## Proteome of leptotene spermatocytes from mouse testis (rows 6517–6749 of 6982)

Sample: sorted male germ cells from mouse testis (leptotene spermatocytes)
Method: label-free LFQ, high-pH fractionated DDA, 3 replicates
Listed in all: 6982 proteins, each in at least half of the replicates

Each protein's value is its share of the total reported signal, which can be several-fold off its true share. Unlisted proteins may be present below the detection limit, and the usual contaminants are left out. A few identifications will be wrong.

gene,protein,share (ppm),seen_in
Plek,Pleckstrin,1.2,3/3
Agbl2,Cytosolic carboxypeptidase 2,1.2,3/3
Stkld1,Serine/threonine kinase-like domain-containing protein STKLD1,1.2,2/3
Phkb,Phosphorylase b kinase regulatory subunit beta,1.2,3/3
Q24JP4,Uncharacterized protein C5orf47 homolog,1.2,3/3
Mars2,"Methionine--tRNA ligase, mitochondrial",1.2,3/3
Cnp,"2',3'-cyclic-nucleotide 3'-phosphodiesterase",1.2,3/3
Galnt11,Polypeptide N-acetylgalactosaminyltransferase 11,1.2,3/3
Clu,Clusterin,1.2,3/3
Cdk4,Cyclin-dependent kinase 4,1.2,3/3
Banp,Protein BANP,1.2,3/3
Haspin,Serine/threonine-protein kinase haspin,1.2,3/3
Gpalpp1,GPALPP motifs-containing protein 1,1.2,2/3
Lrrc28,Leucine-rich repeat-containing protein 28,1.2,2/3
Clec16a,Protein CLEC16A,1.2,2/3
Nlrx1,NLR family member X1,1.2,3/3
Nrp1,Neuropilin-1,1.2,2/3
Pias1,E3 SUMO-protein ligase PIAS1,1.2,2/3
Usf2,Upstream stimulatory factor 2,1.2,2/3
Slc25a15,Mitochondrial ornithine transporter 1,1.2,3/3
Prss46,Serine protease 46,1.2,3/3
Rab11fip4,Rab11 family-interacting protein 4,1.2,2/3
Dalrd3,DALR anticodon-binding domain-containing protein 3,1.2,3/3
Tspyl2,Testis-specific Y-encoded-like protein 2,1.2,3/3
Cep57,Centrosomal protein of 57 kDa,1.2,3/3
Mpv17,Mitochondrial inner membrane protein Mpv17,1.2,3/3
Crem,cAMP-responsive element modulator,1.2,3/3
Cyp2r1,Vitamin D 25-hydroxylase,1.2,2/3
Pnpla2,Patatin-like phospholipase domain-containing protein 2,1.2,3/3
Mdm4,Protein Mdm4,1.2,3/3
Src,Proto-oncogene tyrosine-protein kinase Src,1.2,3/3
Vmac,Vimentin-type intermediate filament-associated coiled-coil protein,1.2,3/3
Cspg4,Chondroitin sulfate proteoglycan 4,1.2,3/3
Zranb3,DNA annealing helicase and endonuclease ZRANB3,1.2,3/3
Sppl3,Signal peptide peptidase-like 3,1.2,3/3
Hps3,BLOC-2 complex member HPS3,1.1,3/3
Mafg,Transcription factor MafG,1.1,3/3
Letm2,"LETM1 domain-containing protein LETM2, mitochondrial",1.1,2/3
Dpy19l3,Protein C-mannosyl-transferase DPY19L3,1.1,3/3
Aldh1a7,"Aldehyde dehydrogenase, cytosolic 1",1.1,3/3
Rnf170,E3 ubiquitin-protein ligase RNF170,1.1,3/3
Timm17a,Mitochondrial import inner membrane translocase subunit Tim17-A,1.1,2/3
Smtn,Smoothelin,1.1,3/3
Mgat5,"Alpha-1,6-mannosylglycoprotein 6-beta-N-acetylglucosaminyltransferase A",1.1,3/3
Foxp1,Forkhead box protein P1,1.1,3/3
Jph1,Junctophilin-1,1.1,3/3
Fdx2,"Ferredoxin-2, mitochondrial",1.1,2/3
Csnk1g2,Casein kinase I isoform gamma-2,1.1,3/3
Megf8,Multiple epidermal growth factor-like domains protein 8,1.1,2/3
Septin3,Neuronal-specific septin-3,1.1,3/3
Faap20,Fanconi anemia core complex-associated protein 20,1.1,3/3
Arl6ip6,ADP-ribosylation factor-like protein 6-interacting protein 6,1.1,2/3
Parva,Alpha-parvin,1.1,3/3
Desi1,Desumoylating isopeptidase 1,1.1,2/3
Inpp4a,Inositol polyphosphate-4-phosphatase type I A,1.1,3/3
Rgl2,Ral guanine nucleotide dissociation stimulator-like 2,1.1,3/3
Rab11fip5,Rab11 family-interacting protein 5,1.1,3/3
Elavl4,ELAV-like protein 4,1.1,3/3
Serac1,Protein SERAC1,1.1,3/3
Gpx3/Gpx5,Glutathione peroxidase 3,1.1,3/3
Fbxw2,F-box/WD repeat-containing protein 2,1.1,3/3
Fsip1,Fibrous sheath-interacting protein 1,1.1,3/3
Taok3,Serine/threonine-protein kinase TAO3,1.1,3/3
Tmed8,Protein TMED8,1.1,3/3
Gldc,"Glycine dehydrogenase (decarboxylating), mitochondrial",1.1,3/3
Mettl22,Methyltransferase-like protein 22,1.1,3/3
Dok1,Docking protein 1,1.1,3/3
Nid2,Nidogen-2,1.1,3/3
Rbfa,"Putative ribosome-binding factor A, mitochondrial",1.1,3/3
Mug1,Murinoglobulin-1,1.1,3/3
Lrrc58,Leucine-rich repeat-containing protein 58,1.1,3/3
Add2,Beta-adducin,1.1,3/3
Gen1,Flap endonuclease GEN homolog 1,1.1,3/3
Dpp8,Dipeptidyl peptidase 8,1.1,3/3
Foxo1,Forkhead box protein O1,1.1,3/3
Fcho1,F-BAR domain only protein 1,1.1,3/3
Ifrd1,Interferon-related developmental regulator 1,1.1,3/3
Hic2,Hypermethylated in cancer 2 protein,1.1,3/3
Erbin,Erbin,1.1,2/3
Kat6b,Histone acetyltransferase KAT6B,1.1,3/3
Ncs1,Neuronal calcium sensor 1,1.1,3/3
Dipk2a,Divergent protein kinase domain 2A,1.1,3/3
Kiz,Centrosomal protein kizuna,1.1,2/3
Klhl12,Kelch-like protein 12,1.1,2/3
Fam117b,Protein FAM117B,1,3/3
Zbtb33,Transcriptional regulator Kaiso,1,3/3
Zcchc9,Zinc finger CCHC domain-containing protein 9,1,3/3
Bcam,Basal cell adhesion molecule,1,2/3
Trim69,E3 ubiquitin-protein ligase TRIM69,1,2/3
Itpkc,Inositol-trisphosphate 3-kinase C,1,3/3
R3hcc1l,Coiled-coil domain-containing protein R3HCC1L,1,2/3
Hyls1,Centriolar and ciliogenesis-associated protein HYLS1,1,3/3
Pik3ca,"Phosphatidylinositol 4,5-bisphosphate 3-kinase catalytic subunit alpha isoform",1,3/3
Zbtb14,Zinc finger and BTB domain-containing protein 14,1,2/3
Sfxn4,Sideroflexin-4,1,2/3
Ank2,Ankyrin-2,1,3/3
Ssbp2,Single-stranded DNA-binding protein 2,1,3/3
Ptcd2,"Pentatricopeptide repeat-containing protein 2, mitochondrial",1,3/3
Cpt1b,"Carnitine O-palmitoyltransferase 1, muscle isoform",1,3/3
Rxra,Retinoic acid receptor RXR-alpha,1,3/3
Alg11,"GDP-Man:Man(3)GlcNAc(2)-PP-Dol alpha-1,2-mannosyltransferase",1,2/3
Alg3,"Dol-P-Man:Man(5)GlcNAc(2)-PP-Dol alpha-1,3-mannosyltransferase",1,3/3
Fnbp1,Formin-binding protein 1,1,3/3
Dhdh,"Trans-1,2-dihydrobenzene-1,2-diol dehydrogenase",1,3/3
Eps8l2,Epidermal growth factor receptor kinase substrate 8-like protein 2,1,3/3
Cop1,E3 ubiquitin-protein ligase COP1,1,3/3
Cd82,CD82 antigen,1,2/3
Kat5,Histone acetyltransferase KAT5,1,3/3
Tmed1,Transmembrane emp24 domain-containing protein 1,1,3/3
Ppfibp2,Liprin-beta-2,1,3/3
Znf629,Zinc finger protein 629,1,3/3
Myo5b,Unconventional myosin-Vb,1,3/3
Tssk4,Testis-specific serine/threonine-protein kinase 4,0.99,2/3
Yju2b,Probable splicing factor YJU2B,0.99,2/3
Abl1,Tyrosine-protein kinase ABL1,0.99,2/3
Pon3,Serum paraoxonase/lactonase 3,0.99,3/3
Rnf123,E3 ubiquitin-protein ligase RNF123,0.99,3/3
Prr14,Proline-rich protein 14,0.99,2/3
Slc2a1,"Solute carrier family 2, facilitated glucose transporter member 1",0.99,2/3
H1-7,Testis-specific H1 histone,0.98,3/3
Pdk1,"[Pyruvate dehydrogenase (acetyl-transferring)] kinase isozyme 1, mitochondrial",0.98,3/3
Qpctl,Glutaminyl-peptide cyclotransferase-like protein,0.98,2/3
Pex2,Peroxisome biogenesis factor 2,0.98,2/3
Armc9,LisH domain-containing protein ARMC9,0.98,3/3
Qsox1,Sulfhydryl oxidase 1,0.98,3/3
Sorbs3,Vinexin,0.98,3/3
St8sia4,"CMP-N-acetylneuraminate-poly-alpha-2,8-sialyltransferase",0.98,3/3
Afg1l,AFG1-like ATPase,0.98,3/3
Itga7,Integrin alpha-7,0.97,2/3
Fbxo2,F-box only protein 2,0.97,3/3
Slc2a4,"Solute carrier family 2, facilitated glucose transporter member 4",0.97,2/3
Mrtfa,Myocardin-related transcription factor A,0.96,2/3
Birc5,Baculoviral IAP repeat-containing protein 5,0.96,3/3
Rgp1,RAB6A-GEF complex partner protein 2,0.96,3/3
Caskin1,Caskin-1,0.96,3/3
Borcs8,BLOC-1-related complex subunit 8,0.96,3/3
Ppp2r3d,Serine/threonine-protein phosphatase 2A regulatory subunit B'' subunit delta,0.96,3/3
Higd2a,HIG1 domain family member 2A,0.96,3/3
Antkmt,Adenine nucleotide translocase lysine N-methyltransferase,0.96,3/3
Galnt6,Polypeptide N-acetylgalactosaminyltransferase 6,0.95,3/3
Micall1,MICAL-like protein 1,0.95,3/3
Rwdd2a,RWD domain-containing protein 2A,0.95,2/3
Cdadc1,Cytidine and dCMP deaminase domain-containing protein 1,0.95,3/3
Abhd17a,Alpha/beta hydrolase domain-containing protein 17A,0.94,3/3
Pdlim7,PDZ and LIM domain protein 7,0.93,3/3
Rfx2,DNA-binding protein RFX2,0.93,2/3
Znf740,Zinc finger protein 740,0.93,3/3
Cdca7,Cell division cycle-associated protein 7,0.93,2/3
Bicral,BRD4-interacting chromatin-remodeling complex-associated protein-like,0.93,3/3
Etv3,ETS translocation variant 3,0.92,3/3
G2e3,G2/M phase-specific E3 ubiquitin-protein ligase,0.92,2/3
Piga,Phosphatidylinositol N-acetylglucosaminyltransferase subunit A,0.92,3/3
Rchy1,RING finger and CHY zinc finger domain-containing protein 1,0.92,2/3
Mllt3,Protein AF-9,0.92,2/3
Rin3,Ras and Rab interactor 3,0.92,3/3
Rpl39,Large ribosomal subunit protein eL39,0.92,3/3
Plekha3,Pleckstrin homology domain-containing family A member 3,0.91,3/3
Ccdc15,Coiled-coil domain-containing protein 15,0.91,3/3
Capn15,Calpain-15,0.91,3/3
Grtp1,Growth hormone-regulated TBC protein 1,0.9,3/3
Bfar,Bifunctional apoptosis regulator,0.9,3/3
Lrrc8a,Volume-regulated anion channel subunit LRRC8A,0.9,3/3
Arpin,Arpin,0.89,2/3
Nt5e,5'-nucleotidase,0.89,3/3
Pja2,E3 ubiquitin-protein ligase Praja-2,0.89,3/3
Fbxl15,F-box/LRR-repeat protein 15,0.89,3/3
Aen,Apoptosis-enhancing nuclease,0.89,3/3
Atp11a,Phospholipid-transporting ATPase IH,0.89,3/3
Greb1l,GREB1-like protein,0.89,2/3
Pccb,"Propionyl-CoA carboxylase beta chain, mitochondrial",0.89,3/3
Fbrs,Probable fibrosin-1,0.88,3/3
Ice2,Little elongation complex subunit 2,0.88,2/3
Cacna2d1,Voltage-dependent calcium channel subunit alpha-2/delta-1,0.88,3/3
Atxn1l,Ataxin-1-like,0.88,3/3
Gnl3l,Guanine nucleotide-binding protein-like 3-like protein,0.87,3/3
Stk32c,Serine/threonine-protein kinase 32C,0.87,3/3
Kctd21,BTB/POZ domain-containing protein KCTD21,0.87,3/3
Fchsd2,F-BAR and double SH3 domains protein 2,0.87,2/3
Tepsin,AP-4 complex accessory subunit Tepsin,0.87,3/3
Tmem35b,Transmembrane protein 35B,0.87,3/3
Arhgap44,Rho GTPase-activating protein 44,0.87,3/3
Dusp23,Dual specificity protein phosphatase 23,0.87,3/3
Ubxn2a,UBX domain-containing protein 2A,0.86,3/3
Med13,Mediator of RNA polymerase II transcription subunit 13,0.86,3/3
Ube2q2,Ubiquitin-conjugating enzyme E2 Q2,0.85,2/3
Mllt11,Protein AF1q,0.85,3/3
Fam3a,Protein FAM3A,0.85,3/3
Osbp2,Oxysterol-binding protein 2,0.85,3/3
Q99KU6,Bombesin receptor-activated protein C6orf89 homolog,0.85,2/3
Rusc2,AP-4 complex accessory subunit RUSC2,0.85,3/3
Tns3,Tensin-3,0.85,3/3
Lrrc8d,Volume-regulated anion channel subunit LRRC8D,0.85,3/3
Ddi1,Protein DDI1 homolog 1,0.85,3/3
Zfand1,AN1-type zinc finger protein 1,0.84,2/3
Shtn1,Shootin-1,0.84,3/3
Axin1,Axin-1,0.84,2/3
Nfkb1,Nuclear factor NF-kappa-B p105 subunit,0.84,3/3
Nr2f6,Nuclear receptor subfamily 2 group F member 6,0.84,3/3
Mvb12b,Multivesicular body subunit 12B,0.84,3/3
Slc25a14,Brain mitochondrial carrier protein 1,0.84,2/3
Ccdc43,Coiled-coil domain-containing protein 43,0.84,3/3
Homer2,Homer protein homolog 2,0.84,3/3
Cchcr1,Coiled-coil alpha-helical rod protein 1,0.84,3/3
Prr5,Proline-rich protein 5,0.83,3/3
Gzf1,GDNF-inducible zinc finger protein 1,0.83,3/3
Yipf6,Protein YIPF6,0.83,3/3
Slc2a8,"Solute carrier family 2, facilitated glucose transporter member 8",0.82,3/3
Scarb1,Scavenger receptor class B member 1,0.82,3/3
Med21,Mediator of RNA polymerase II transcription subunit 21,0.82,3/3
Rap2a,Ras-related protein Rap-2a,0.82,3/3
Sh3pxd2a,SH3 and PX domain-containing protein 2A,0.82,3/3
Itgb5,Integrin beta-5,0.81,3/3
Adat2,tRNA-specific adenosine deaminase 2,0.81,3/3
Tekt5,Tektin-5,0.81,3/3
Acss1,"Acetyl-coenzyme A synthetase 2-like, mitochondrial",0.8,3/3
Fig4,Polyphosphoinositide phosphatase,0.8,3/3
Itgb3,Integrin beta-3,0.8,3/3
Siah1b/Siah1a,E3 ubiquitin-protein ligase SIAH1B,0.8,2/3
Zdhhc4,Palmitoyltransferase ZDHHC4,0.8,3/3
Ccnd1,G1/S-specific cyclin-D1,0.8,2/3
Sh2b3,SH2B adapter protein 3,0.78,2/3
Manba,Beta-mannosidase,0.78,2/3
Fam151a,Protein FAM151A,0.78,3/3
Themis2,Protein THEMIS2,0.78,3/3
Hpca,Neuron-specific calcium-binding protein hippocalcin,0.78,3/3
COA4,"Cytochrome c oxidase assembly factor 4 homolog, mitochondrial",0.78,2/3
Syt7,Synaptotagmin-7,0.78,2/3
Intu,Protein inturned,0.78,2/3
Limd1,LIM domain-containing protein 1,0.77,3/3
Znf574,Zinc finger protein 574,0.77,3/3
H1-9,Histone H1.9,0.77,3/3
Haghl,Hydroxyacylglutathione hydrolase-like protein,0.77,3/3
Mmachc,Cyanocobalamin reductase / alkylcobalamin dealkylase,0.76,2/3